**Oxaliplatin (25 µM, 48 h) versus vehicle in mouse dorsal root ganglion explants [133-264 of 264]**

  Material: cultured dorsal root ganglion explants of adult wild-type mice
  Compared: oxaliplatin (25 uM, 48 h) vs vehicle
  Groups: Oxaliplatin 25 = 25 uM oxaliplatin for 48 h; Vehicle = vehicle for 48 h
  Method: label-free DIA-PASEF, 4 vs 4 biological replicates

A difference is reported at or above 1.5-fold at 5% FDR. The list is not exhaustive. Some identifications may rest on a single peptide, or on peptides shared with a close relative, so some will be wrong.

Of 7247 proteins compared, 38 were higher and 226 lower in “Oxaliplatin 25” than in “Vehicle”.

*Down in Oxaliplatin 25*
Nrcam (Neuronal cell adhesion molecule): 1.9x, 4/4 agree; Pum3 (Pumilio homolog 3): 1.9x, 4/4 agree; Ddx27 (Probable ATP-dependent RNA helicase DDX27): 1.9x, 4/4 agree; Ascc2 (Activating signal cointegrator 1 complex subunit 2): 1.9x, 4/4 agree; Arhgef2 (Rho guanine nucleotide exchange factor 2): 1.9x, 4/4 agree; Zfp36l2 (mRNA decay activator protein ZFP36L2): 1.9x, 2/2 agree; Ftsj3 (pre-rRNA 2'-O-ribose RNA methyltransferase FTSJ3): 1.9x, 4/4 agree; Hcls1 (Hematopoietic lineage cell-specific protein): 1.9x, 3/3 agree; Hk2 (Hexokinase-2): 1.9x, 4/4 agree; Rnf149 (E3 ubiquitin-protein ligase RNF149): 1.9x, 4/4 agree; Tubb6 (Tubulin beta-6 chain): 1.9x, 4/4 agree; Adgre5 (Adhesion G protein-coupled receptor E5): 1.9x, 4/4 agree; Lsp1 (Lymphocyte-specific protein 1): 1.9x, 3/3 agree; Dap (Death-associated protein 1): 1.8x, 3/3 agree; Hmox1 (Heme oxygenase 1): 1.8x, 4/4 agree; Ddx56 (Probable ATP-dependent RNA helicase DDX56): 1.8x, 4/4 agree; Wdr46 (WD repeat-containing protein 46): 1.8x, 3/3 agree; Plin2 (Perilipin-2): 1.8x, 4/4 agree; Surf6 (Surfeit locus protein 6): 1.8x, 4/4 agree.
Plxna4 (Plexin-A4): 1.8x, 4/4 agree; Tm4sf1 (Transmembrane 4 L6 family member 1): 1.8x, 4/4 agree; Synpo (Synaptopodin): 1.8x, 4/4 agree; Rrp1 (Ribosomal RNA processing protein 1 homolog A): 1.8x, 4/4 agree; Zeb1 (Zinc finger E-box-binding homeobox 1): 1.8x, 4/4 agree; Plod1 (Procollagen-lysine,2-oxoglutarate 5-dioxygenase 1): 1.8x, 4/4 agree; Crabp1 (Cellular retinoic acid-binding protein 1): 1.8x, 4/4 agree; Crabp2 (Cellular retinoic acid-binding protein 2): 1.8x, 4/4 agree; Ddx18 (ATP-dependent RNA helicase DDX18): 1.8x, 4/4 agree; Sdc4 (Syndecan-4): 1.8x, 4/4 agree; Rpl36 (Large ribosomal subunit protein eL36): 1.8x, 4/4 agree; Ppp2r1b (Serine/threonine-protein phosphatase 2A 65 kDa regulatory subunit A beta isoform): 1.8x, 4/4 agree; Bysl (Bystin): 1.8x, 4/4 agree; Appl2 (DCC-interacting protein 13-beta): 1.8x, 4/4 agree; Aldh1a3 (Retinaldehyde dehydrogenase 3): 1.8x, 4/4 agree; Krr1 (KRR1 small subunit processome component homolog): 1.8x, 2/2 agree; Gpr158 (Metabotropic glycine receptor): 1.8x, 4/4 agree; Nol7 (U3 small nucleolar RNA-associated protein NOL7): 1.8x, 4/4 agree; Col4a1 (Collagen alpha-1(IV) chain): 1.8x, 4/4 agree.
Nol6 (Nucleolar protein 6): 1.8x, 4/4 agree; Ddx31 (ATP-dependent DNA helicase DDX31): 1.7x, 4/4 agree; Rexo4 (RNA exonuclease 4): 1.7x, 3/3 agree; Peak1 (Inactive tyrosine-protein kinase PEAK1): 1.7x, 4/4 agree; Ddx21 (Nucleolar RNA helicase 2): 1.7x, 4/4 agree; Sema6a (Semaphorin-6A): 1.7x, 4/4 agree; Rpl7l1 (Large ribosomal subunit protein uL30-like 1): 1.7x, 4/4 agree; Itgb8 (Integrin beta-8): 1.7x, 4/4 agree; Grb10 (Growth factor receptor-bound protein 10): 1.7x, 4/4 agree; Ascc3 (Activating signal cointegrator 1 complex subunit 3): 1.7x, 4/4 agree; Col4a2 (Collagen alpha-2(IV) chain): 1.7x, 4/4 agree; Dnmt1 (DNA (cytosine-5)-methyltransferase 1): 1.7x, 4/4 agree; Fhod1 (FH1/FH2 domain-containing protein 1): 1.7x, 4/4 agree; Rbm28 (RNA-binding protein 28): 1.7x, 4/4 agree; Ctsc (Dipeptidyl peptidase 1): 1.7x, 4/4 agree; Utp18 (U3 small nucleolar RNA-associated protein 18 homolog): 1.7x, 4/4 agree; Zfand6 (AN1-type zinc finger protein 6): 1.7x, 4/4 agree; Mocos (Molybdenum cofactor sulfurase): 1.7x, 4/4 agree; Serpine1 (Plasminogen activator inhibitor 1): 1.7x, 3/3 agree.
Flnc (Filamin-C): 1.7x, 4/4 agree; Ltbp3 (Latent-transforming growth factor beta-binding protein 3): 1.7x, 4/4 agree; Upp1 (Uridine phosphorylase 1): 1.7x, 4/4 agree; P3h1 (Prolyl 3-hydroxylase 1): 1.7x, 4/4 agree; Nbr1 (Next to BRCA1 gene 1 protein): 1.7x, 4/4 agree; Imp4 (U3 small nucleolar ribonucleoprotein protein IMP4): 1.7x, 3/3 agree; Fez2 (Fasciculation and elongation protein zeta-2): 1.7x, 4/4 agree; Rrp9 (U3 small nucleolar RNA-interacting protein 2): 1.7x, 4/4 agree; Csrp2 (Cysteine and glycine-rich protein 2): 1.7x, 4/4 agree; Ripk1 (Receptor-interacting serine/threonine-protein kinase 1): 1.7x, 4/4 agree; Dynlt1 (Dynein light chain Tctex-type 1): 1.7x, 4/4 agree; Dab2 (Disabled homolog 2): 1.7x, 4/4 agree; Rrm1 (Ribonucleoside-diphosphate reductase large subunit): 1.6x, 4/4 agree; Notch3 (Neurogenic locus notch homolog protein 3): 1.6x, 4/4 agree; Nop16 (Nucleolar protein 16): 1.6x, 4/4 agree; Aebp1 (Adipocyte enhancer-binding protein 1): 1.6x, 4/4 agree; Vwf (von Willebrand factor): 1.6x, 4/4 agree; Timp3 (Metalloproteinase inhibitor 3): 1.6x, 4/4 agree; Afap1 (Actin filament-associated protein 1): 1.6x, 4/4 agree.
Ank2 (Ankyrin-2): 1.6x, 4/4 agree; Prune2 (Protein prune homolog 2): 1.6x, 4/4 agree; Pcdha7 (Protocadherin alpha-7): 1.6x, 3/3 agree; Adarb1 (Double-stranded RNA-specific editase 1): 1.6x, 4/4 agree; Plxna2 (Plexin-A2): 1.6x, 4/4 agree; Myo10 (Unconventional myosin-X): 1.6x, 4/4 agree; Rbms2 (RNA-binding motif, single-stranded-interacting protein 2): 1.6x, 3/3 agree; Serpinh1 (Serpin H1): 1.6x, 4/4 agree; Rrp12 (RRP12-like protein): 1.6x, 4/4 agree; Lgi4 (Leucine-rich repeat LGI family member 4): 1.6x, 4/4 agree; Rpf2 (Ribosome production factor 2 homolog): 1.6x, 4/4 agree; Cd63 (CD63 antigen): 1.6x, 4/4 agree; Ifi205a (Interferon-activable protein 205-A): 1.6x, 4/4 agree; Adamts1 (A disintegrin and metalloproteinase with thrombospondin motifs 1): 1.6x, 4/4 agree; Ppic (Peptidyl-prolyl cis-trans isomerase C): 1.6x, 4/4 agree; Rrbp1 (Ribosome-binding protein 1): 1.6x, 4/4 agree; Slit1 (Slit homolog 1 protein): 1.6x, 4/4 agree; Ezr (Ezrin): 1.6x, 4/4 agree; Col3a1 (Collagen alpha-1(III) chain): 1.6x, 4/4 agree.
App (Amyloid-beta precursor protein): 1.6x, 4/4 agree; Ecm1 (Extracellular matrix protein 1): 1.6x, 4/4 agree; Man2a1 (Alpha-mannosidase 2): 1.6x, 4/4 agree; Sipa1 (Signal-induced proliferation-associated protein 1): 1.6x, 4/4 agree; Esf1 (ESF1 homolog): 1.6x, 4/4 agree; Sdc1 (Syndecan-1): 1.6x, 4/4 agree; Unc13a (Protein unc-13 homolog A): 1.5x, 4/4 agree; Cdk17 (Cyclin-dependent kinase 17): 1.5x, 4/4 agree; Clic4 (Chloride intracellular channel protein 4): 1.5x, 4/4 agree; Akr1b7 (Aldo-keto reductase family 1 member B7): 1.5x, 4/4 agree; Rps29 (Small ribosomal subunit protein uS14): 1.5x, 4/4 agree; Igf2bp2 (Insulin-like growth factor 2 mRNA-binding protein 2): 1.5x, 4/4 agree; Sez6l (Seizure 6-like protein): 1.5x, 4/4 agree; Mrto4 (mRNA turnover protein 4 homolog): 1.5x, 4/4 agree; Rcn3 (Reticulocalbin-3): 1.5x, 4/4 agree; Pdlim4 (PDZ and LIM domain protein 4): 1.5x, 4/4 agree; Itga5 (Integrin alpha-5): 1.5x, 4/4 agree; Mthfd2 (Bifunctional methylenetetrahydrofolate dehydrogenase/cyclohydrolase, mitochondrial): 1.5x, 4/4 agree; Sh3pxd2a (SH3 and PX domain-containing protein 2A): 1.5x, 4/4 agree.
Irf2bp2 (Interferon regulatory factor 2-binding protein 2): 1.5x, 4/4 agree; Tbl3 (Transducin beta-like protein 3): 1.5x, 4/4 agree; Tmem45b (Transmembrane protein 45B): 1.5x, 4/4 agree; Cuedc2 (CUE domain-containing protein 2): 1.5x, 4/4 agree; Pja1 (E3 ubiquitin-protein ligase Praja-1): 1.5x, 3/3 agree; Aldh1l2 (Mitochondrial 10-formyltetrahydrofolate dehydrogenase): 1.5x, 4/4 agree; Hdlbp (Vigilin): 1.5x, 4/4 agree; Fhl3 (Four and a half LIM domains protein 3): 1.5x, 4/4 agree; Alas1 (5-aminolevulinate synthase, non-specific, mitochondrial): 1.5x, 4/4 agree; Pcna (Proliferating cell nuclear antigen): 1.5x, 4/4 agree; Prdx1 (Peroxiredoxin-1): 1.5x, 4/4 agree; Sparcl1 (SPARC-like protein 1): 1.5x, 4/4 agree; Rpl22l1 (Ribosomal protein eL22-like 1): 1.5x, 4/4 agree; Dclk1 (Serine/threonine-protein kinase DCLK1): 1.5x, 4/4 agree; Nptx1 (Neuronal pentraxin-1): 1.5x, 4/4 agree; Hdac4 (Histone deacetylase 4): 1.5x, 4/4 agree; Cfdp1 (Craniofacial development protein 1): 1.5x, 4/4 agree; Cd93 (Complement component C1q receptor): 1.5x, 3/3 agree.